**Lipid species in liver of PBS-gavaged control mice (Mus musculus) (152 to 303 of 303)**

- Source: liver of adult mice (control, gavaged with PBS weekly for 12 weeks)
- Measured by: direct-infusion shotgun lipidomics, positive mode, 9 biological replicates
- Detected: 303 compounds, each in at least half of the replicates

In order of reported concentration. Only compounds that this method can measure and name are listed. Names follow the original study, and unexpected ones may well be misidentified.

Cer 18:1;O2/22:2; SM 28:2; HexCer 18:1;O2/16:0; DG 32:2; HexCer 18:1;O2/18:0; Cer 18:1;O2/22:1; LPC 20:1; LPC O-20:5; PA 34:2; TG 51:4.
TG 56:2; LPC 20:2; TG 58:5; TG 54:8; LPE 18:2; PE O-38:4; PE 38:1; PG 36:3; Cer 18:1;O2/24:2; PE O-36:4.
LPC O-22:6 or LPC 20:0; TG 58:4; PC O-40:4: detected in 6 of 9; PE 40:3; TG 53:8; CE 18:0; PC O-40:3: detected in 8 of 9; TG 49:3; TG 51:1; TG 56:9.
LPC 18:3; TG 58:10; LPC 22:4; SM 30:4;O2; PE O-38:5; TG 46:0; PS 34:1; CE 18:3; PE O-38:3; TG 53:5.
PA 36:2; PC O-40:5: detected in 5 of 9; Hex2Cer 18:1;O2/24:1; TG 51:7; TG 47:1; DG 38:5; Cer 18:1;O2/20:0; Hex2Cer 18:1;O2/22:0; TG 55:3; HexCer 18:1;O2/20:0.
SM 18:1;O2/26:1; PG 32:1; Hex2Cer 18:1;O2/24:0; DG 38:1; PS 38:2; SM 18:1;O2/18:1; PC 36:7: detected in 8 of 9; Hex2Cer 18:1;O2/18:2; HexCer 18:1;O2/22:2; MG 18:1.
TG 47:2; PS 42:6; PS 40:3; TG 55:4; LPC 20:5; PE 40:2; PE 36:6; PG 36:1; PE O-38:6; TG 55:5.
DG 30:0; CE 20:3; Hex2Cer 18:1;O2/16:0; DG 30:1; PE O-40:5; PS 42:7; PE 34:4; Hex2Cer 18:1;O2/18:1; PE O-40:6; Cer 18:1;O2/18:0.
CE 20:1: detected in 8 of 9; Hex2Cer 18:1;O2/20:2; TG 47:0; PS 40:2: detected in 8 of 9; TG 55:6; DG 28:0: detected in 7 of 9; LPC 22:1; PC O-38:2: detected in 5 of 9; MG 14:0; SM with a 26:2 acyl chain: detected in 5 of 9.
LPE 22:4; HexSPB 18:1;O2; PS 42:5; PA 36:1; Hex2Cer 18:1;O2/16:1: detected in 7 of 9; PS 32:0; MG 18:2; Hex2Cer 18:1;O2/22:1; PE O-36:1: detected in 8 of 9; TG 45:0.
TG 53:1; Cer 18:1;O2/16:1; TG 55:2; PS 38:1: detected in 7 of 9; DG 36:0: detected in 8 of 9; LPE 20:1; TG 57:6; TG 58:11; TG 49:0; TG 57:7: detected in 8 of 9.
LPC O-16:1: detected in 8 of 9; Hex2Cer 18:1;O2/22:2: detected in 6 of 9; CE 20:2: detected in 7 of 9; HexCer 18:1;O2/20:2: detected in 6 of 9; Hex2Cer 18:1;O2/20:1: detected in 5 of 9; PE 38:0: detected in 6 of 9; MG 16:1; TG 45:2; TG 57:5; HexCer 18:1;O2/24:2: detected in 5 of 9.
MG 12:0; CE 14:0: detected in 6 of 9; TG 57:3; MG 14:2: detected in 8 of 9; TG 41:7: detected in 7 of 9; PE O-36:2: detected in 6 of 9; TG 41:2; TG 43:0; TG 57:8: detected in 6 of 9; TG 57:4.
TG 57:2: detected in 8 of 9; TG 43:2; TG 43:1; TG 41:1: detected in 8 of 9; TG 59:7: detected in 6 of 9; LPC O-18:1: detected in 5 of 9; TG 59:8: detected in 7 of 9; TG 55:1: detected in 6 of 9; TG 37:5: detected in 7 of 9; TG 39:2: detected in 7 of 9.
TG 41:0: detected in 7 of 9; TG 59:6: detected in 6 of 9; TG 59:3: detected in 6 of 9; TG 56:10: detected in 5 of 9; TG 51:0: detected in 6 of 9; TG 59:4: detected in 6 of 9; TG 57:1: detected in 5 of 9; TG 37:2: detected in 6 of 9; TG 59:2: detected in 6 of 9; TG 37:0: detected in 6 of 9.
TG 41:3: detected in 5 of 9; TG 45:6: detected in 5 of 9.